Os09g0505300, Acyl-[acyl-carrier-protein] hydrolase, Oryza sativa

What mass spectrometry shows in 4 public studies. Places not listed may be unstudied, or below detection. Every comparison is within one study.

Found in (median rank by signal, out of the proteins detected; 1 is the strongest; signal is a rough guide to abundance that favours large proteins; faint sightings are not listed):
- seed	rank 1800 of 6000 (1 study)
- leaf	rank 2900 of 7500 (3 studies, 2600 to 4000)
- shoot	rank 2200 of 4300 (1 study)
- shoot (Oryza sativa with Rhizoctonia solani)	rank 2200 of 4300 (1 study)

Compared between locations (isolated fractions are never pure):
- Oryza sativa | seed vs leaf | 1.9× higher (n=3)